Cavia porcellus TUBA1B Tubulin alpha chain [H0W9T4]

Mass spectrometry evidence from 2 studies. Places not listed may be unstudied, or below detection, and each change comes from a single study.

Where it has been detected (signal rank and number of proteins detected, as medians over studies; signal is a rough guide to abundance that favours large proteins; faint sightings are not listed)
retina  #15 of 6600 (1 study)
cochlea  #10 of 1300 (1 study)
sclera  #64 of 6100 (1 study)